**Rattus norvegicus Rpl7l1 (Ribosomal protein L7-like 1) [D4A1K2]**

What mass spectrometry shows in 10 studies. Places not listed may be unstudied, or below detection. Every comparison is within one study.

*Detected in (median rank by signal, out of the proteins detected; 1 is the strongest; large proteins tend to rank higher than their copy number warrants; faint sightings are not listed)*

* heart primordium | #2600 of 7200 (1 study)
* R28 cells | #2500 of 4200 (1 study)
* RCS cells | #2300 of 3400 (1 study)
* astrocytes | #2500 of 3700 (1 study)
* INS-1 cells | #3000 of 5000 (1 study)
* primitive heart tube | #3600 of 7100 (1 study)
* glomerulus | #3700 of 6200 (1 study)
* NR8383 cells | #3800 of 6000 (1 study)
* neurointermediate lobe of pituitary | #4400 of 6800 (1 study)
* INS-1E cells | #5400 of 10000 (1 study)
* bone marrow mesenchymal stromal cells | #4800 of 7300 (1 study)

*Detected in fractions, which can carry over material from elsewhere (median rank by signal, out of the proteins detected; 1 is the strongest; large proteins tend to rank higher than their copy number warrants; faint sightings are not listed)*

* INS-1E cells, nucleus | #1600 of 9300 (1 study)

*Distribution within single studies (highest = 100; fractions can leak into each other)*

* fractions of INS-1E cells: nucleus 100, membranes 12, whole 11, cytoplasm 4

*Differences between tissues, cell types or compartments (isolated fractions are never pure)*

* cytoplasm vs total lysate, in Rattus norvegicus INS-1E cells: 3.6× lower (n=3)
* nucleus vs total lysate, in Rattus norvegicus INS-1E cells: 8.5× higher (n=3)